# Gallus gallus MT-ATP6 (ATP synthase F(0) complex subunit a)

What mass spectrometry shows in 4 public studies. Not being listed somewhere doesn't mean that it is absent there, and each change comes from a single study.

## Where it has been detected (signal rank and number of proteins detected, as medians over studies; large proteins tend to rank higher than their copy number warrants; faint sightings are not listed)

• midbrain | no. 740 of 5800 (1 study)
• DT40 cells | no. 810 of 4100 (1 study)
• liver | no. 970 of 5300 (1 study)
• brain | no. 2100 of 6300 (1 study)